# LDBPK_044300 (AAA domain family protein), Leishmania donovani [E9BRM9]

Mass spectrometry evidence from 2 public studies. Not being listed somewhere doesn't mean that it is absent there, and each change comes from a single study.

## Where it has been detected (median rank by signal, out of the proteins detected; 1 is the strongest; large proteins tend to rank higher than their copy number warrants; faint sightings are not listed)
cultured cells: #2400 of 5800 (2 studies, 2000 to 2900)

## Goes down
Leishmania donovani ornithine decarboxylase deletion (del-odc) promastigotes | 24 h putrescine starvation vs putrescine-supplemented 0 h | 1.4x (n=3)
Leishmania donovani ornithine decarboxylase deletion (del-odc) promastigotes | 48 h putrescine starvation vs putrescine-supplemented 0 h | 1.7x (n=3)